## PDPK1, 3-phosphoinositide-dependent protein kinase 1, Gallus gallus

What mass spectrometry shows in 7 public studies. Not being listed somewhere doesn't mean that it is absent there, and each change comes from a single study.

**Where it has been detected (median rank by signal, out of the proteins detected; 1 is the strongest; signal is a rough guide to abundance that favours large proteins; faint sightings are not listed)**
  DT40 cells: #1700 of 5100 (2 studies, 1500 to 1800)
  embryonic fibroblasts: #1400 of 2300 (1 study)
  bursa of Fabricius (Gallus gallus with Reticuloendotheliosis virus): #2500 of 5600 (1 study)
  brain: #2700 of 6300 (1 study)
  midbrain: #3100 of 5800 (1 study)
  chondrogenic micromass culture: #3700 of 5900 (1 study)